**Cer 42:1;O2**

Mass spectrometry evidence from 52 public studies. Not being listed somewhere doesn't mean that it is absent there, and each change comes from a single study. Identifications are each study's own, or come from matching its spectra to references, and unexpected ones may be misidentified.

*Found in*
  blood plasma (Homo sapiens); 7 studies
  cerebral cortex (Mus musculus); 3 studies
  liver (Mus musculus); 3 studies
  blood plasma (Rattus norvegicus); 3 studies
  blood serum (Homo sapiens); 2 studies
  peritoneal macrophages (Mus musculus); 2 studies
  bone marrow-derived macrophages (Mus musculus); 2 studies
  basal ganglia (Mus musculus); 2 studies
  cerebellum (Mus musculus); 2 studies
  hippocampus (Mus musculus); 2 studies
  hypothalamus (Mus musculus); 2 studies
  medulla (Mus musculus); 2 studies
  midbrain (Mus musculus); 2 studies
  olfactory bulb (Mus musculus); 2 studies
  pons (Mus musculus); 2 studies
  thalamus (Mus musculus); 2 studies
  heart (Mus musculus); 2 studies
  bulb (Allium sativum); 1 study
  uterine flush (Bos taurus); 1 study
  follicular fluid (Bos taurus); 1 study
  duodenum (Canis lupus familiaris); 1 study
  ileum (Canis lupus familiaris); 1 study
  colon (Canis lupus familiaris); 1 study
  rectum (Canis lupus familiaris); 1 study
  skeletal muscle (Danio rerio); 1 study
  fruit (Fragaria x ananassa); 1 study
  MDA-MB-468 cells (Homo sapiens); 1 study
  adipocytes (Homo sapiens); 1 study
  SKOV3IP1 cells (Homo sapiens); 1 study
  urine (Homo sapiens); 1 study
  kidney (Homo sapiens); 1 study
  bronchoalveolar lavage fluid (Homo sapiens); 1 study
  K562 cells (Homo sapiens); 1 study
  tongue (Homo sapiens); 1 study
  jejunum lumen (Homo sapiens); 1 study
  liver (Homo sapiens); 1 study
  22Rv1 cells (Homo sapiens); 1 study
  BE(2) cells (Homo sapiens); 1 study
  CHLA-122 cells (Homo sapiens); 1 study
  CHLA-15 cells (Homo sapiens); 1 study
  HCT116 cells (Homo sapiens); 1 study
  umbilical cord blood plasma (Homo sapiens); 1 study
  cord blood plasma (Homo sapiens); 1 study
  intestinal lumen (Homo sapiens); 1 study
  stool (Homo sapiens); 1 study
  A375 cells (Homo sapiens); 1 study
  MIA PaCa-2 cells (Homo sapiens); 1 study
  dorsolateral prefrontal cortex (Homo sapiens); 1 study
  juvenile whole animal (Metacarcinus magister); 1 study
  cecal contents (Mus musculus); 1 study
  proximal small intestine (Mus musculus); 1 study
  distal small intestine (Mus musculus); 1 study
  gastric corpus (Mus musculus); 1 study
  gastric antrum (Mus musculus); 1 study
  lung airways (Mus musculus); 1 study
  blood serum (Mus musculus); 1 study
  blood serum (Mus musculus with Toxoplasma gondii); 1 study
  liver tumor (Mus musculus); 1 study
  feces (Mus musculus); 1 study
  leaf (Ocimum basilicum); 1 study
  hippocampus (Rattus norvegicus); 1 study
  gastrocnemius muscle (Rattus norvegicus); 1 study
  heart (Rattus norvegicus); 1 study
  kidney (Rattus norvegicus); 1 study
  lung (Rattus norvegicus); 1 study
  liver (Rattus norvegicus); 1 study
  brown adipose tissue (Rattus norvegicus); 1 study
  white adipose tissue (Rattus norvegicus); 1 study

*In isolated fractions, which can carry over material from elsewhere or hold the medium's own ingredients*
  culture medium (Cricetulus griseus); 1 study
  blood plasma, HDL (Homo sapiens); 1 study
  gastric corpus, isolated glands (Mus musculus); 1 study
  gastric antrum, isolated glands (Mus musculus); 1 study
  skeletal muscle, mitochondria (Mus musculus); 1 study

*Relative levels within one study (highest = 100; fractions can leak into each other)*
  Mus musculus: hypothalamus 100, thalamus 87, pons 87, medulla 76, down to cerebellum 30

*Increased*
  feces of adult C57BL/6 mice; specific-pathogen-free microbiota vs germ-free: 2.7× (n=6)
  human HCT 116 colon carcinoma cells; outer layer of 3D spheroid vs 2D monolayer: 2.4× (n=4)
  hearts of mice; R92W-TnT mutant vs control: 1.9× (n=8)
  liver of male PPARa-null mice; PFOA vs vehicle: 2.7× (n=3)
  tongue epithelial tissue of oral cancer patients; oral squamous cell carcinoma vs healthy contralateral tongue tissue: 1.6× (n=10)

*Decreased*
  cecal contents of germ-free mice; humanization with healthy human stool vs germ-free: 3.4× (n=4)
  cerebellum of male and female C57BL/6NCrl mice; 16 weeks vs 3 weeks old: 6.3× (n=16)

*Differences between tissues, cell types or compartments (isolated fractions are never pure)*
  Mus musculus; bone marrow-derived macrophages vs resident peritoneal macrophages: 3.2× higher (n=6)
  Mus musculus; bone marrow-derived macrophages vs resident peritoneal macrophages: 3.9× higher (n=6)
  Homo sapiens; cord blood vs first trimester maternal plasma: 1.7× lower (n=44)
  Mus musculus; gastric corpus vs gastric antrum: 12× higher (n=6)